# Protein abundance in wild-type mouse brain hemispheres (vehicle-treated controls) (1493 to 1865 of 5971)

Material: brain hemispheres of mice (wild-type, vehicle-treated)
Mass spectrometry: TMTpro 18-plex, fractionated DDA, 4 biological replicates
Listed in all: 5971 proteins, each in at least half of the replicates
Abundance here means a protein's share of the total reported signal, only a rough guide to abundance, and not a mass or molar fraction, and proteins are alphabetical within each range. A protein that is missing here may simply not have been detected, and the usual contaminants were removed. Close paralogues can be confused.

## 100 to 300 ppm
gene	description
Abcb7	Iron-sulfur clusters transporter ABCB7, mitochondrial
Abcb8	Mitochondrial potassium channel ATP-binding subunit
Abce1	ATP-binding cassette sub-family E member 1
Abhd12	Lysophosphatidylserine lipase ABHD12
Abhd6	Monoacylglycerol lipase ABHD6
Acadsb	Short/branched chain specific acyl-CoA dehydrogenase, mitochondrial
Actr10	Actin-related protein 10
Acyp2	Acylphosphatase-2
Adam23	Disintegrin and metalloproteinase domain-containing protein 23
Adcy9	Adenylate cyclase type 9
Adgrb1	Adhesion G protein-coupled receptor B1
Adprh	ADP-ribosylhydrolase ARH1
Ago2	Protein argonaute-2
Ahnak2	AHNAK nucleoprotein 2
Ajm1	Apical junction component 1 homolog
Aldh18a1	Delta-1-pyrroline-5-carboxylate synthase
Aldh4a1	Delta-1-pyrroline-5-carboxylate dehydrogenase, mitochondrial
Alg2	Alpha-1,3/1,6-mannosyltransferase ALG2
Alyref	THO complex subunit 4
Ampd2	AMP deaminase 2
Ankfy1	Rabankyrin-5
Anxa3	Annexin A3
Anxa7	Annexin A7
Ap2s1	AP-2 complex subunit sigma
Apba2	Amyloid-beta A4 precursor protein-binding family A member 2
Apeh	Acylamino-acid-releasing enzyme
Aplp2	Amyloid beta precursor like protein 2
Apool	MICOS complex subunit Mic27
Arfgef3	Brefeldin A-inhibited guanine nucleotide-exchange protein 3
Arfip2	Arfaptin-2
Arhgap39	Rho GTPase-activating protein 39
Arhgap44	Rho GTPase-activating protein 44
Arhgap5	Rho GTPase-activating protein 5
Arhgef11	Rho guanine nucleotide exchange factor 11
Arl6ip5	PRA1 family protein 3
Armc10	Armadillo repeat-containing protein 10
Arrb1	Beta-arrestin-1
Asah1	Acid ceramidase
Atg7	Ubiquitin-like modifier-activating enzyme ATG7
Atl3	Atlastin-3
Atxn10	Ataxin-10
Bag6	Large proline-rich protein BAG6
Banf1	Barrier-to-autointegration factor
Bcas1	Breast carcinoma-amplified sequence 1 homolog
Bckdha	2-oxoisovalerate dehydrogenase subunit alpha, mitochondrial
Bcs1l	Mitochondrial chaperone BCS1
Blvra	Biliverdin reductase A
Cacna1a	Voltage-dependent P/Q-type calcium channel subunit alpha-1A
Cacnb1	Voltage-dependent L-type calcium channel subunit beta-1
Camk2d	Calcium/calmodulin-dependent protein kinase type II subunit delta
Camsap2	Calmodulin-regulated spectrin-associated protein 2
Camsap3	Calmodulin-regulated spectrin-associated protein 3
Carmil2	Capping protein, Arp2/3 and myosin-I linker protein 2
Cat	Catalase
Cavin1	Caveolae-associated protein 1
Cbx1	Chromobox protein homolog 1
Ccar1	Cell division cycle and apoptosis regulator protein 1
Cd82	CD82 antigen
Cenpv	Centromere protein V
Cherp	Calcium homeostasis endoplasmic reticulum protein
Chid1	Chitinase domain-containing protein 1
Chm	Rab proteins geranylgeranyltransferase component A 1
Chordc1	Cysteine and histidine-rich domain-containing protein 1
Cmpk1	UMP-CMP kinase
Cnksr2	Connector enhancer of kinase suppressor of ras 2
Col1a1	Collagen alpha-1(I) chain
Col1a2	Collagen alpha-2(I) chain
Cops3	COP9 signalosome complex subunit 3
Cops5	COP9 signalosome complex subunit 5
Copz1	Coatomer subunit zeta-1
Cplx1	Complexin-1
Cpne4	Copine-4
Cpne5	Copine-5
Cpt1a	Carnitine O-palmitoyltransferase 1, liver isoform
Csnk2b	Casein kinase II subunit beta
Ctnna1	Catenin alpha-1
Cuta	Protein CutA
Cyld	Ubiquitin carboxyl-terminal hydrolase CYLD
Cyp46a1	Cholesterol 24-hydroxylase
Daam1	Disheveled-associated activator of morphogenesis 1
Dbi	Acyl-CoA-binding protein
Dcaf7	DDB1- and CUL4-associated factor 7
Dctn3	Dynactin subunit 3
Ddt	D-dopachrome decarboxylase
Ddx42	ATP-dependent RNA helicase DDX42
Decr1	2,4-dienoyl-CoA reductase [(3E)-enoyl-CoA-producing], mitochondrial
Dgkb	Diacylglycerol kinase beta
Dgkz	Diacylglycerol kinase
Dhrs1	Dehydrogenase/reductase SDR family member 1
Dnajb1	DnaJ homolog subfamily B member 1
Dnajb2	DnaJ homolog subfamily B member 2
Dnajc8	DnaJ homolog subfamily C member 8
Dnpep	Aspartyl aminopeptidase
Drg2	Developmentally-regulated GTP-binding protein 2
Dynll2	Dynein light chain 2, cytoplasmic
Dzank1	Double zinc ribbon and ankyrin repeat-containing protein 1
Ech1	Delta(3,5)-Delta(2,4)-dienoyl-CoA isomerase, mitochondrial
Eci1	Enoyl-CoA delta isomerase 1, mitochondrial
Eci2	Enoyl-CoA delta isomerase 2
Ecpas	Proteasome adapter and scaffold protein ECM29
Edc4	Enhancer of mRNA-decapping protein 4
Eif2s3x/Eif2s3y	Eukaryotic translation initiation factor 2 subunit 3, X-linked
Eif3e	Eukaryotic translation initiation factor 3 subunit E
Eif3g	Eukaryotic translation initiation factor 3 subunit G
Eif4a3	Eukaryotic initiation factor 4A-III
Eif5b	Eukaryotic translation initiation factor 5B
Elavl3	ELAV-like protein 3
Emc1	ER membrane protein complex subunit 1
Emc7	Endoplasmic reticulum membrane protein complex subunit 7
Eml1	Echinoderm microtubule-associated protein-like 1
Eml2	Echinoderm microtubule-associated protein-like 2
Epha4	Ephrin type-A receptor 4
Esd	S-formylglutathione hydrolase
Exoc5	Exocyst complex component 5
Exoc7	Exocyst complex component 7
Exoc8	Exocyst complex component 8
Fabp5	Fatty acid-binding protein 5
Fabp7	Fatty acid-binding protein, brain
Fam136a	Protein FAM136A
Fam171b	Protein FAM171B
Fbxo2	F-box only protein 2
Fbxo41	F-box only protein 41
Fis1	Mitochondrial fission 1 protein
Fkbp3	Peptidyl-prolyl cis-trans isomerase FKBP3
Fkbp5	Peptidyl-prolyl cis-trans isomerase FKBP5
Fmr1	Fragile X messenger ribonucleoprotein 1
Fnbp1l	Formin-binding protein 1-like
Folh1	Glutamate carboxypeptidase 2
Ftl1	Ferritin light chain 1
Fubp1	Far upstream element-binding protein 1
Fyn	Tyrosine-protein kinase Fyn
Gabarapl2	Gamma-aminobutyric acid receptor-associated protein-like 2
Gak	Cyclin-G-associated kinase
Gart	Trifunctional purine biosynthetic protein adenosine-3
Gclc	Glutamate--cysteine ligase catalytic subunit
Gcn1	Stalled ribosome sensor GCN1
Gdap1l1	Ganglioside-induced differentiation-associated protein 1-like 1
Gdpd1	Lysophospholipase D GDPD1
Ggt7	Glutathione hydrolase 7
Gja1	Gap junction alpha-1 protein
Gnai1	Guanine nucleotide-binding protein G(i) subunit alpha-1
Gnal	Guanine nucleotide-binding protein G(olf) subunit alpha
Gnaz	Guanine nucleotide-binding protein G(z) subunit alpha
Gnl1	Guanine nucleotide-binding protein-like 1
Gpx1	Glutathione peroxidase 1
Gria3	Glutamate receptor
Grk2	Beta-adrenergic receptor kinase 1
Grm1	Metabotropic glutamate receptor 1
Grm2	Metabotropic glutamate receptor 2
Grpel1	GrpE protein homolog 1, mitochondrial
Gstm7	Glutathione S-transferase Mu 7
Gsto1	Glutathione S-transferase omega-1
Gstz1	Maleylacetoacetate isomerase
Gtf2i	General transcription factor II-I
H1-1	Histone H1.1
H1-2	Histone H1.2
H1-5	Histone H1.5
Habp4	Intracellular hyaluronan-binding protein 4
Hagh	Hydroxyacylglutathione hydrolase, mitochondrial
Hectd4	HECT domain E3 ubiquitin protein ligase 4
Hmgcl	Hydroxymethylglutaryl-CoA lyase, mitochondrial
Hnrnpdl	Heterogeneous nuclear ribonucleoprotein D-like
Hnrnpll	Heterogeneous nuclear ribonucleoprotein L-like
Hnrnpul1	Heterogeneous nuclear ribonucleoprotein U-like protein 1
Hsd17b12	Very-long-chain 3-oxoacyl-CoA reductase
Hsdl2	Hydroxysteroid dehydrogenase-like protein 2
Inf2	Inverted formin-2
Iqgap1	Ras GTPase-activating-like protein IQGAP1
Iqgap2	Ras GTPase-activating-like protein IQGAP2
Itih3	Inter-alpha-trypsin inhibitor heavy chain H3
Jpt1	Jupiter microtubule associated homolog 1
Katnb1	Katanin p80 WD40 repeat-containing subunit B1
Kbtbd11	Kelch repeat and BTB domain-containing protein 11
Kcna1	Potassium voltage-gated channel subfamily A member 1
Kcnma1	Calcium-activated potassium channel subunit alpha-1
Kctd12	BTB/POZ domain-containing protein KCTD12
Kpna4	Importin subunit alpha-3
Lama1	Laminin subunit alpha-1
Lama2	Laminin subunit alpha-2
Lgals1	Galectin-1
Lgi2	Leucine-rich repeat LGI family member 2
Lman1	Protein ERGIC-53
Lrpap1	Alpha-2-macroglobulin receptor-associated protein
Lrrc47	Leucine-rich repeat-containing protein 47
Mapk8	Mitogen-activated protein kinase 8
Mapk8ip3	C-Jun-amino-terminal kinase-interacting protein 3
Mapre1	Microtubule-associated protein RP/EB family member 1
Mat2a	S-adenosylmethionine synthase isoform type-2
Mecr	Enoyl-[acyl-carrier-protein] reductase, mitochondrial
Metap2	Methionine aminopeptidase 2
Mgll	Monoglyceride lipase
Mia3	Transport and Golgi organization protein 1 homolog
Micu1	Calcium uptake protein 1, mitochondrial
Mlec	Malectin
Mogs	Mannosyl-oligosaccharide glucosidase
Mpp1	55 kDa erythrocyte membrane protein
Mras	Ras-related protein M-Ras
Mrtfb	Myocardin-related transcription factor B
Msn	Moesin
Mtap	S-methyl-5'-thioadenosine phosphorylase
Mtch1	Mitochondrial carrier homolog 1
Mtmr1	Phosphatidylinositol-3-phosphate phosphatase MTMR1
Mtmr2	Phosphatidylinositol-3,5-bisphosphate 3-phosphatase MTMR2
Mtx3	Metaxin
Myl12b	Myosin regulatory light chain 12B
Nans	N-acetylneuraminate-9-phosphate synthase
Nck2	Cytoplasmic protein NCK2
Ndel1	Nuclear distribution protein nudE-like 1
Ndufa2	NADH dehydrogenase [ubiquinone] 1 alpha subcomplex subunit 2
Ndufa7	NADH dehydrogenase [ubiquinone] 1 alpha subcomplex subunit 7
Ndufaf4	NADH dehydrogenase [ubiquinone] 1 alpha subcomplex assembly factor 4
Ndufb8	NADH dehydrogenase [ubiquinone] 1 beta subcomplex subunit 8, mitochondrial
Ndufs8	NADH dehydrogenase [ubiquinone] iron-sulfur protein 8, mitochondrial
Nebl	LIM zinc-binding domain-containing Nebulette
Necab1	N-terminal EF-hand calcium-binding protein 1
Nedd8	Ubiquitin-like protein NEDD8
Nid1	Nidogen-1
Nlgn2	Neuroligin-2
Nln	Neurolysin, mitochondrial
Nop56	Nucleolar protein 56
Nptxr	Neuronal pentraxin receptor
Nrgn	Neurogranin
Nucb1	Nucleobindin-1
Numbl	Numb-like protein
Nup98	Nuclear pore complex protein Nup98-Nup96
Nutf2	Nuclear transport factor 2
Ociad1	OCIA domain-containing protein 1
Ocrl	Inositol polyphosphate 5-phosphatase OCRL
Osbpl1a	Oxysterol-binding protein-related protein 1
Padi2	Protein-arginine deiminase type-2
Pank4	4'-phosphopantetheine phosphatase
Pcbp2	Poly(rC)-binding protein 2
Pcbp3	Poly(rC)-binding protein 3
Pcdh10	OL-protocadherin isoform
Pcdh9	Protocadherin 9
Pdlim1	PDZ and LIM domain protein 1
Pdlim5	PDZ and LIM domain protein 5
Pdpr	Pyruvate dehydrogenase phosphatase regulatory subunit, mitochondrial
Pdxdc1	Pyridoxal-dependent decarboxylase domain-containing protein 1
Pgm3	Phosphoacetylglucosamine mutase
Pgs1	CDP-diacylglycerol--glycerol-3-phosphate 3-phosphatidyltransferase, mitochondrial
Pick1	Galectin
Pik3r4	Phosphoinositide 3-kinase regulatory subunit 4
Pip4k2a	Phosphatidylinositol 5-phosphate 4-kinase type-2 alpha
Pip4k2c	Phosphatidylinositol 5-phosphate 4-kinase type-2 gamma
Pitpnc1	Cytoplasmic phosphatidylinositol transfer protein 1
Pld3	5'-3' exonuclease PLD3
Plpp3	Phospholipid phosphatase 3
Pls1	Plastin-1
Plxnd1	Plexin-D1
Pnn	Pinin
Ppfia2	Liprin-alpha-2
Ppm1a	Protein phosphatase 1A
Ppm1h	Protein phosphatase 1H
Ppp1r1b	Protein phosphatase 1 regulatory subunit 1B
Ppp3cb	Serine/threonine-protein phosphatase 2B catalytic subunit beta isoform
Ppp6c	Serine/threonine-protein phosphatase 6 catalytic subunit
Ppp6r3	Serine/threonine-protein phosphatase 6 regulatory subunit 3
Prkaca	cAMP-dependent protein kinase catalytic subunit alpha
Prkcd	Protein kinase C delta type
Prkcsh	Glucosidase 2 subunit beta
Prpsap1	Phosphoribosyl pyrophosphate synthase-associated protein 1
Prrc2c	Protein PRRC2C
Prrt2	Proline-rich transmembrane protein 2
Prune1	Exopolyphosphatase PRUNE1
Prxl2a	Peroxiredoxin-like 2A
Psma2	Proteasome subunit alpha type-2
Psma5	Proteasome subunit alpha type-5
Psmd12	26S proteasome non-ATPase regulatory subunit 12
Ptbp2	Polypyrimidine tract-binding protein 2
Puf60	Poly(U)-binding-splicing factor PUF60
Pycr2	Pyrroline-5-carboxylate reductase 2
Qdpr	Dihydropteridine reductase
Rab11fip5	Rab11 family-interacting protein 5
Rab23	Ras-related protein Rab-23
Rab39b	Ras-related protein Rab-39B
Rab8a	Ras-related protein Rab-8A
Rab9b	Ras-related protein Rab-9B
Rabggta	Geranylgeranyl transferase type-2 subunit alpha
Raly	RNA-binding protein Raly
Rangap1	Ran GTPase-activating protein 1
Rasa1	Ras GTPase-activating protein 1
Rasgrf1	Ras-specific guanine nucleotide-releasing factor 1
Rheb	GTP-binding protein Rheb
Rhob	Rho-related GTP-binding protein RhoB
Rnf214	RING finger protein 214
Rpl10/Rpl10l	Large ribosomal subunit protein uL16
Rpl15	Large ribosomal subunit protein eL15
Rpl19	Large ribosomal subunit protein eL19
Rpl24	Large ribosomal subunit protein eL24
Rpl27	Large ribosomal subunit protein eL27
Rpl27a	Large ribosomal subunit protein uL15
Rpl31	Large ribosomal subunit protein eL31
Rps12	Small ribosomal subunit protein eS12
Rps17	Small ribosomal subunit protein eS17
Rps21	Small ribosomal subunit protein eS21
Rps6ka2	Ribosomal protein S6 kinase alpha-2
Rps7	Small ribosomal subunit protein eS7
Sacs	Sacsin
Safb	Scaffold attachment factor B1
Scamp5	Secretory carrier-associated membrane protein 5
Scfd1	Sec1 family domain-containing protein 1
Scp2	Sterol carrier protein 2
Scrn3	Secernin-3
Scyl1	N-terminal kinase-like protein
Sec13	Protein SEC13 homolog
Sec14l2	SEC14-like protein 2
Sec24c	SEC24 homolog C, COPII coat complex component
Sf1	Splicing factor 1
Sf3b2	Splicing factor 3B subunit 2
Slc25a18	Mitochondrial glutamate carrier 2
Slc27a4	Long-chain fatty acid transport protein 4
Slc30a9	Proton-coupled zinc antiporter SLC30A9, mitochondrial
Slc44a1	Choline transporter-like protein 1
Slc4a10	Sodium-driven chloride bicarbonate exchanger
Slc6a1	Sodium- and chloride-dependent GABA transporter 1
Slc6a17	Sodium-dependent neutral amino acid transporter SLC6A17
Sms	Spermine synthase
Snrpa	U1 small nuclear ribonucleoprotein A
Snx4	Sorting nexin-4
Snx6	Sorting nexin-6
Sord	Sorbitol dehydrogenase
Srp54	Signal recognition particle subunit SRP54
Srrm2	Serine/arginine repetitive matrix protein 2
Srsf7	Serine/arginine-rich splicing factor 7
Stk24	Serine/threonine-protein kinase 24
Strip1	Striatin-interacting protein 1
Strn3	Striatin-3
Stx7	Syntaxin-7
Stxbp5l	Syntaxin-binding protein 5-like
Syngr3	Synaptogyrin-3
Syt6	Synaptotagmin-6
Tagln2	Transgelin-2
Tardbp	TAR DNA-binding protein 43
Tbcb	Tubulin-folding cofactor B
Tdrkh	Tudor and KH domain-containing protein
Tfam	Transcription factor A, mitochondrial
Tfg	TFG protein
Thumpd1	THUMP domain-containing protein 1
Tmed4	Transmembrane emp24 domain-containing protein 4
Tmed9	Transmembrane emp24 domain-containing protein 9
Tnks1bp1	182 kDa tankyrase-1-binding protein
Tnrc6b	Trinucleotide repeat-containing gene 6B protein
Tom1l2	TOM1-like protein 2
Tomm40	Mitochondrial import receptor subunit TOM40 homolog
Tra2b	Transformer-2 protein homolog beta
Trappc11	Trafficking protein particle complex subunit 11
Tsc2	Tuberin
Tspan2	Tetraspanin-2
Tubgcp2	Gamma-tubulin complex component 2
U2af2	Splicing factor U2AF 65 kDa subunit
Uba3	NEDD8-activating enzyme E1 catalytic subunit
Uba5	Ubiquitin-like modifier-activating enzyme 5
Ubap2l	Ubiquitin-associated protein 2-like
Ube2i	SUMO-conjugating enzyme UBC9
Ube2m	NEDD8-conjugating enzyme Ubc12
Uchl3/Uchl4	Ubiquitin carboxyl-terminal hydrolase isozyme L3
Uchl5	Ubiquitin carboxyl-terminal hydrolase isozyme L5
Ufd1	Ubiquitin recognition factor in ER-associated degradation protein 1
Uqcr10	Cytochrome b-c1 complex subunit 9
Uqcrq	Cytochrome b-c1 complex subunit 8
Usp15	Ubiquitin carboxyl-terminal hydrolase 15
Usp47	Ubiquitin carboxyl-terminal hydrolase 47
Vbp1	Prefoldin subunit 3
Vcam1	Vascular cell adhesion protein 1
Vps33a	Vacuolar protein sorting-associated protein 33A
Vps33b	Vacuolar protein sorting-associated protein 33B
Vps4a	Vacuolar protein sorting-associated protein 4A
Vta1	Vacuolar protein sorting-associated protein VTA1 homolog
Wasl	Actin nucleation-promoting factor WASL
Wdr13	WD repeat-containing protein 13
Wfs1	Wolframin
Xpo7	Exportin-7